## snu13a, NHP2-like protein 1, Danio rerio

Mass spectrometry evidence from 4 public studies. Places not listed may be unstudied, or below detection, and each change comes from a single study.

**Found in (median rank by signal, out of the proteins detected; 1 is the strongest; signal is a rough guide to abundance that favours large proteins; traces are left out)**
* liver	no. 230 of 5200 (1 study)
* PAC2 cells	no. 520 of 6400 (1 study)
* eye	no. 1100 of 2700 (1 study)
* atrium	no. 2900 of 5300 (1 study)
* ventricle	no. 2900 of 5000 (1 study)